**Fibroblast growth factor 13 (Fgf13), Mus musculus**

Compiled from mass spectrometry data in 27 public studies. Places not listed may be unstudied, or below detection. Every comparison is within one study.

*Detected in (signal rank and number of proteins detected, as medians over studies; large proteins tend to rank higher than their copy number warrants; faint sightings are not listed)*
mammary xenograft tumor (Homo sapiens with Mus musculus): rank 1300 of 8100 (1 study)
dorsal root ganglion: rank 1800 of 8800 (2 studies, 1500 to 2000)
peripheral nerve: rank 1500 of 2900 (1 study)
quadriceps muscle: rank 1800 of 4000 (1 study)
cardiomyocytes: rank 2700 of 5800 (2 studies, 2000 to 3300)
sciatic nerve: rank 2900 of 6400 (5 studies, 670 to 4600)
primary neurons: rank 4000 of 9200 (1 study)
heart: rank 3300 of 4900 (3 studies, 2700 to 3400)
hippocampus: rank 4000 of 6700 (1 study)
brain: rank 4300 of 7600 (5 studies, 1800 to 5600)
thalamus: rank 5300 of 8800 (1 study)
hippocampal graft (Homo sapiens with Mus musculus): rank 5100 of 7600 (1 study)
striatum: rank 5800 of 8800 (1 study)

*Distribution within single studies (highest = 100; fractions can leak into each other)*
dorsal root ganglion 100, dorsal spinal cord 37, sciatic nerve 36

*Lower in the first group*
4 weeks vs 1 week of age, in brain of C57BL/6J mice: 1.6× (n=9)
homozygous BACE1 D289N knock-in vs heterozygous knock-in, in primary cortical neurons from E16 mouse embryos, cultured 6 days in vitro: 2.4× (n=5)
voluntary wheel running vs sedentary, female mice at ZT16, in quadriceps muscle of young mice: 1.7× (n=3)
spared nerve injury vs sham surgery, 14 days after, in sciatic nerve of 4-week-old female mice: 2.5× (n=5)
spared nerve injury vs sham surgery, 14 days after, in sciatic nerve of 4-week-old male mice: 1.6× (n=6)

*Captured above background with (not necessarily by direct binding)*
APEX2-CDK3 proximity labeling vs control AAV, in biotin-phenol proximity-labeled streptavidin pull-downs from AAV-infected primary mouse cortical neurons: quantified only in APEX2-CDK3 (n=3)

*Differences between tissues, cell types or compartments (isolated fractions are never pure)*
brain capillary fraction vs whole brain lysate, in Mus musculus: 1.7× higher (n=4)
dorsal spinal cord vs dorsal root ganglia, in Mus musculus: 2.4× lower (n=6)
cranial vs spinal motor neurons, both untreated at 0 h, in Mus musculus: 2.5× higher (n=2)